GALM – Galactose mutarotase, Equus caballus

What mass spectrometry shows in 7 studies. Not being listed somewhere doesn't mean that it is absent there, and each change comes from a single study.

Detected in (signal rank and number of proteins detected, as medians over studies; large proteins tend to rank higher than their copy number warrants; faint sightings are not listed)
  superficial digital flexor tendon  no. 430 of 4600 (1 study)
  articular cartilage  no. 360 of 3000 (1 study)
  deep digital flexor tendon  no. 450 of 3900 (1 study)
  common digital extensor tendon  no. 490 of 3800 (1 study)
  endometrium  no. 810 of 2000 (1 study)
  right ventricle  no. 1300 of 4600 (1 study)
  dental pulp  no. 590 of 880 (1 study)
  right atrium  no. 1300 of 3900 (2 studies, 1300 to 1400)
  left atrium  no. 1400 of 3800 (2 studies, 1300 to 1400)
  left ventricle  no. 1400 of 3600 (2 studies, 1400 to 1500)
  myofibroblasts  no. 1500 of 3200 (1 study)